Mouse hippocampus compared with cerebral cortex (1 to 164 of 329)

Hippocampus and cerebral cortex were dissected from the same male mice, a mix of 5xFAD transgenic and control animals at 2 and 4 months of age. Each region was analysed by label-free proteomics, and the two regions are compared here. Because both regions come from the same animals, the comparison reflects regional differences in cell types and circuits rather than genotype.

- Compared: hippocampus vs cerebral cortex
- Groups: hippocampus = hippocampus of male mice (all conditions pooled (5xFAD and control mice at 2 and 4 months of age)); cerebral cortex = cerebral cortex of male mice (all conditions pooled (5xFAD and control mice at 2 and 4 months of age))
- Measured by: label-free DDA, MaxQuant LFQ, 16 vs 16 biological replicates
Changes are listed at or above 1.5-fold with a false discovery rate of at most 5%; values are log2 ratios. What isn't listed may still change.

Of 4327 proteins tested, 178 were higher and 151 lower in “hippocampus” than in “cerebral cortex”.

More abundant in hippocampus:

| gene | protein name | log2 ratio | same direction in |
| --- | --- | --- | --- |
| Shisa6 | Shisa family member 6 | +3.3 | 16/16 |
| Iqgap2 | Ras GTPase-activating-like protein IQGAP2 | +3.0 | 16/16 |
| H1-3 | Histone H1.3 | +3.0 | 14/14 |
| Sipa1l3 | Signal-induced proliferation-associated 1-like protein 3 | +2.3 | 16/16 |
| Wipf3 | WAS/WASL-interacting protein family member 3 | +2.1 | 16/16 |
| Gria1 | Glutamate receptor | +2.0 | 16/16 |
| Dock10 | Dedicator of cytokinesis protein 10 | +1.9 | 16/16 |
| Kctd4 | BTB/POZ domain-containing protein KCTD4 | +1.9 | 16/16 |
| Tnfaip8l3 | Tumor necrosis factor alpha-induced protein 8-like protein 3 | +1.9 | 16/16 |
| Synpr | Synaptoporin | +1.8 | 16/16 |
| Crym | Ketimine reductase mu-crystallin | +1.8 | 16/16 |
| Fibcd1 | Fibrinogen C domain-containing protein 1 | +1.7 | 16/16 |
| Arhgef6 | Rho guanine nucleotide exchange factor 6 | +1.7 | 16/16 |
| Dgkg | Diacylglycerol kinase gamma | +1.6 | 16/16 |
| Prrt1 | Proline-rich transmembrane protein 1 | +1.5 | 16/16 |
| Cpne7 | Copine-7 | +1.5 | 16/16 |
| Cpne6 | Copine-6 | +1.5 | 16/16 |
| Nrp1 | Neuropilin-1 | +1.5 | 16/16 |
| Zbtb20 | Zinc finger and BTB domain-containing protein 20 | +1.4 | 11/11 |
| mt-Nd2 | NADH-ubiquinone oxidoreductase chain 2 | +1.4 | 14/15 |
| Ksr1 | Kinase suppressor of Ras 1 | +1.4 | 16/16 |
| Surf4 | Surfeit locus protein 4 | +1.4 | 15/16 |
| Arhgap12 | Rho GTPase-activating protein 12 | +1.4 | 15/15 |
| Adcyap1r1 | Pituitary adenylate cyclase-activating polypeptide type I receptor | +1.4 | 13/13 |
| Stim2 | Stromal interaction molecule 2 | +1.4 | 16/16 |
| Tanc1 | Protein TANC1 | +1.4 | 16/16 |
| Kcnip2 | A-type potassium channel modulatory protein KCNIP2 | +1.4 | 14/14 |
| Cacng8 | Voltage-dependent calcium channel gamma-8 subunit | +1.3 | 16/16 |
| Hpca | Neuron-specific calcium-binding protein hippocalcin | +1.3 | 16/16 |
| Kit | Mast/stem cell growth factor receptor Kit | +1.3 | 16/16 |
| Dock4 | Dedicator of cytokinesis protein 4 | +1.2 | 16/16 |
| Prkca | Protein kinase C | +1.2 | 16/16 |
| Rgs14 | Regulator of G-protein signaling 14 | +1.2 | 16/16 |
| Fkbp5 | Peptidyl-prolyl cis-trans isomerase FKBP5 | +1.2 | 16/16 |
| Cox6a1 | Cytochrome c oxidase subunit 6A1, mitochondrial | +1.2 | 16/16 |
| Ptk2b | Protein-tyrosine kinase 2-beta | +1.2 | 16/16 |
| Gmpr | GMP reductase 1 | +1.2 | 16/16 |
| Nhsl2 | NHS-like protein 2 | +1.1 | 16/16 |
| Arpc5 | Actin-related protein 2/3 complex subunit 5 | +1.1 | 16/16 |
| Kctd12 | BTB/POZ domain-containing protein KCTD12 | +1.1 | 16/16 |
| Kiaa1671 | Uncharacterized protein KIAA1671 | +1.1 | 16/16 |
| Bud31 | Protein BUD31 homolog | +1.1 | 9/9 |
| Cnr1 | Cannabinoid receptor 1 | +1.1 | 16/16 |
| Plekhg5 | Pleckstrin homology domain-containing family G member 5 | +1.0 | 15/15 |
| Slc25a1 | Tricarboxylate transport protein, mitochondrial | +1.0 | 16/16 |
| Matn4 | Matrilin-4 | +1.0 | 15/16 |
| Acap3 | Arf-GAP with coiled-coil, ANK repeat and PH domain-containing protein | +1.0 | 13/13 |
| Nrp2 | Neuropilin-2 | +1.0 | 16/16 |
| Ttc39c | Tetratricopeptide repeat protein 39C | +1.0 | 16/16 |
| Rem2 | GTP-binding protein REM 2 | +1.0 | 16/16 |
| Arhgap39 | Rho GTPase-activating protein 39 | +1.0 | 16/16 |
| Necab2 | N-terminal EF-hand calcium-binding protein 2 | +1.0 | 16/16 |
| Camk1d | Calcium/calmodulin-dependent protein kinase type 1D | +1.0 | 16/16 |
| Mtnd4 | NADH-ubiquinone oxidoreductase chain 4 | +1.0 | 14/16 |
| Cpne2 | Copine-2 | +1.0 | 16/16 |
| Map4 | Microtubule-associated protein | +1.0 | 16/16 |
| Tmem126a | Transmembrane protein 126A | +1.0 | 15/15 |
| Ppfia4 | Liprin-alpha 4 | +1.0 | 16/16 |
| Slc7a14 | Solute carrier family 7 member 14 | +1.0 | 16/16 |
| Chgb | Secretogranin-1 | +0.9 | 16/16 |
| Gpc1 | Glypican-1 | +0.9 | 16/16 |
| Abracl | Costars family protein ABRACL | +0.9 | 13/13 |
| Nt5dc3 | 5'-nucleotidase domain-containing protein 3 | +0.9 | 16/16 |
| Coq7 | NADPH-dependent 3-demethoxyubiquinone 3-hydroxylase, mitochondrial | +0.9 | 13/13 |
| Ppm1e | Protein phosphatase 1E | +0.9 | 16/16 |
| Prkcg | Protein kinase C gamma type | +0.9 | 16/16 |
| Ociad2 | OCIA domain-containing protein 2 | +0.9 | 16/16 |
| Rasa1 | Ras GTPase-activating protein 1 | +0.9 | 16/16 |
| Ptma | Prothymosin alpha | +0.9 | 16/16 |
| Limd2 | LIM domain-containing protein 2 | +0.9 | 16/16 |
| Sst | Somatostatin | +0.9 | 13/13 |
| Cpne4 | Copine-4 | +0.9 | 16/16 |
| Tph2 | Tryptophan 5-hydroxylase 2 | +0.9 | 10/10 |
| Ehd1 | EH domain-containing protein 1 | +0.9 | 16/16 |
| Actbl2 | Beta-actin-like protein 2 | +0.9 | 11/13 |
| Selenot | Thioredoxin reductase-like selenoprotein T | +0.9 | 12/12 |
| Plppr4 | Phospholipid phosphatase-related protein type 4 | +0.9 | 16/16 |
| Cplx2 | Complexin-2 | +0.8 | 16/16 |
| Asphd2 | Aspartate beta-hydroxylase domain-containing protein 2 | +0.8 | 14/14 |
| Ptn | Pleiotrophin | +0.8 | 13/13 |
| Aatk | Serine/threonine-protein kinase LMTK1 | +0.8 | 13/14 |
| Arhgef17 | Rho guanine nucleotide exchange factor 17 | +0.8 | 15/15 |

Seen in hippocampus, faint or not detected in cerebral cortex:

| gene name | protein name | replicates detected |
| --- | --- | --- |
| Homer3 | Homer protein homolog 3 | 16/16 |

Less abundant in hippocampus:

| symbol | protein | log2 ratio | same direction in |
| --- | --- | --- | --- |
| Cpne5 | Copine-5 | -2.6 | 16/16 |
| Rgs6 | Regulator of G-protein signaling 6 | -2.4 | 14/14 |
| Cit | Citron Rho-interacting kinase | -2.2 | 16/16 |
| Cplx3 | Complexin-3 | -2.2 | 14/14 |
| Atp2b4 | Plasma membrane calcium-transporting ATPase 4 | -2.2 | 16/16 |
| Igsf21 | Immunoglobulin superfamily member 21 | -1.9 | 16/16 |
| Myo1b | Unconventional myosin-Ib | -1.8 | 14/14 |
| Cd34 | Hematopoietic progenitor cell antigen CD34 | -1.8 | 16/16 |
| Olfm2 | Noelin-2 | -1.6 | 6/6 |
| Fxyd6 | FXYD domain-containing ion transport regulator 6 | -1.6 | 16/16 |
| Fam81a | Protein FAM81A | -1.5 | 16/16 |
| Ntm | Neurotrimin | -1.5 | 16/16 |
| Cacng3 | Voltage-dependent calcium channel gamma-3 subunit | -1.5 | 16/16 |
| Fnbp1l | Formin-binding protein 1-like | -1.4 | 9/9 |
| Camk2n1 | Calcium/calmodulin-dependent protein kinase II inhibitor 1 | -1.4 | 11/11 |
| Stx1a | Syntaxin-1A | -1.4 | 16/16 |
| Slc17a6 | Vesicular glutamate transporter 2 | -1.4 | 15/15 |
| Negr1 | Neuronal growth regulator 1 | -1.4 | 16/16 |
| Necab1 | N-terminal EF-hand calcium-binding protein 1 | -1.3 | 14/14 |
| Prkar2b | cAMP-dependent protein kinase type II-beta regulatory subunit | -1.3 | 16/16 |
| Ptgds | Prostaglandin-H2 D-isomerase | -1.3 | 14/14 |
| Gucy1a1 | Guanylate cyclase soluble subunit alpha-1 | -1.2 | 14/14 |
| Dpp10 | Inactive dipeptidyl peptidase 10 | -1.2 | 16/16 |
| Ngef | Ephexin-1 | -1.2 | 16/16 |
| Gfra2 | GDNF family receptor alpha-2 | -1.2 | 12/12 |
| Tmem163 | Transmembrane protein 163 | -1.2 | 10/10 |
| Stmn1 | Stathmin | -1.2 | 16/16 |
| Hecw2 | E3 ubiquitin-protein ligase HECW2 | -1.1 | 15/15 |
| Doc2a | Double C2-like domain-containing protein alpha | -1.1 | 12/12 |
| Osbpl1a | Oxysterol-binding protein-related protein 1 | -1.1 | 16/16 |
| Gng4 | Guanine nucleotide-binding protein G(I)/G(S)/G(O) subunit gamma-4 | -1.1 | 16/16 |
| Camk2d | calcium/calmodulin-dependent protein kinase | -1.1 | 16/16 |
| Arpp21 | cAMP-regulated phosphoprotein 21 | -1.1 | 11/11 |
| Prkcd | Protein kinase C delta type | -1.0 | 16/16 |
| Syt2 | Synaptotagmin-2 | -1.0 | 16/16 |
| Cd47 | Leukocyte surface antigen CD47 | -1.0 | 16/16 |
| Kcna2 | Potassium voltage-gated channel subfamily A member 2 | -1.0 | 16/16 |
| C2cd4c | C2 calcium-dependent domain-containing protein 4C | -1.0 | 16/16 |
| Ccdc136 | Coiled-coil domain-containing protein 136 | -1.0 | 16/16 |
| Pitpnm3 | Membrane-associated phosphatidylinositol transfer protein 3 | -1.0 | 11/11 |
| H1-4 | Histone H1.4 | -1.0 | 12/12 |
| Marcks | Myristoylated alanine-rich C-kinase substrate | -1.0 | 16/16 |
| Anxa2 | Annexin A2 | -1.0 | 15/16 |
| Tmem35a | Novel acetylcholine receptor chaperone | -1.0 | 8/8 |
| D430041D05Rik | RIKEN cDNA D430041D05 gene | -1.0 | 16/16 |
| Hmgb3 | High mobility group protein B3 | -0.9 | 6/6 |
| Atp2b2 | Plasma membrane calcium-transporting ATPase 2 | -0.9 | 16/16 |
| Ncam2 | Neural cell adhesion molecule 2 | -0.9 | 16/16 |
| Numb | Protein numb homolog | -0.9 | 15/15 |
| Crip2 | Cysteine-rich protein 2 | -0.9 | 16/16 |
| Ipcef1 | Interactor protein for cytohesin exchange factors 1 | -0.9 | 5/5 |
| Cspg5 | Chondroitin sulfate proteoglycan 5 | -0.9 | 16/16 |
| Efhd2 | EF-hand domain-containing protein D2 | -0.9 | 16/16 |
| Akap5 | A-kinase anchor protein 5 | -0.9 | 16/16 |
| Atp1a1 | Sodium/potassium-transporting ATPase subunit alpha-1 | -0.9 | 16/16 |
| Col1a1 | Collagen alpha-1(I) chain | -0.9 | 12/15 |
| Cirbp | Cold-inducible RNA-binding protein | -0.9 | 13/13 |
| Osbpl10 | Oxysterol-binding protein-related protein 10 | -0.9 | 7/7 |
| Septin6 | Septin-6 | -0.9 | 16/16 |
| Stk32c | Serine/threonine-protein kinase 32C | -0.9 | 16/16 |
| Rplp1 | Large ribosomal subunit protein P1 | -0.9 | 15/15 |
| Dlg1 | Discs large MAGUK scaffold protein 1 | -0.9 | 16/16 |
| Vat1l | Synaptic vesicle membrane protein VAT-1 homolog-like | -0.9 | 16/16 |
| Septin11 | Septin-11 | -0.9 | 16/16 |
| Pcp4l1 | Purkinje cell protein 4-like protein 1 | -0.9 | 12/12 |
| Kcnb1 | Potassium voltage-gated channel subfamily B member 1 | -0.9 | 15/15 |
| Cntn4 | Contactin-4 | -0.8 | 3/3 |
| Phf24 | PHD finger protein 24 | -0.8 | 16/16 |
| Hecw1 | E3 ubiquitin-protein ligase HECW1 | -0.8 | 10/10 |
| Coro2a | Coronin-2A | -0.8 | 16/16 |
| Gda | Guanine deaminase | -0.8 | 16/16 |
| Asap1 | Arf-GAP with SH3 domain, ANK repeat and PH domain-containing protein 1 | -0.8 | 16/16 |
| Slc4a10 | Sodium-driven chloride bicarbonate exchanger | -0.8 | 16/16 |
| Plgrkt | Plasminogen receptor (KT) | -0.8 | 12/13 |
| Camk1 | Calcium/calmodulin-dependent protein kinase type 1 | -0.8 | 16/16 |
| Reep2 | Receptor expression-enhancing protein 2 | -0.8 | 16/16 |
| Cyp46a1 | Cholesterol 24-hydroxylase | -0.8 | 16/16 |
| Eml1 | Echinoderm microtubule-associated protein-like 1 | -0.8 | 16/16 |
| Cnbp | CCHC-type zinc finger nucleic acid binding protein | -0.8 | 16/16 |
| Fam169a | Soluble lamin-associated protein of 75 kDa | -0.8 | 16/16 |
| Arpp19 | cAMP-regulated phosphoprotein 19 | -0.8 | 16/16 |

Proteins higher in the hippocampus include well-known hippocampal markers such as Fibcd1, Crym, Zbtb20, synaptoporin (enriched in mossy fibres), and the AMPA-receptor components Gria1, Cacng8 (TARP gamma-8) and Shisa6. Proteins higher in cortex include the vesicular glutamate transporter VGLUT2 (Slc17a6), which marks thalamocortical terminals, and Cplx3, Cpne5 and Rgs6. Prostaglandin D synthase, a meningeal and oligodendrocyte protein, is also higher in cortex; this may partly reflect more meninges carried over with the cortical dissection.